**UBC core domain-containing protein (LOC100783122) in Glycine max [C6SV99]**

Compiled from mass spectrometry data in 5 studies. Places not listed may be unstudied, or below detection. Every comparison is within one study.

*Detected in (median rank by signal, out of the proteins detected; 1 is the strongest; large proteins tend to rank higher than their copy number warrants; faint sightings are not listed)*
- root — rank 1600 of 5500 (1 study)
- leaf — rank 2200 of 7200 (1 study)
- seed — rank 1600 of 3500 (1 study)
- alternative protein food — rank 1800 of 4300 (1 study)
- radicle — rank 1700 of 3100 (1 study)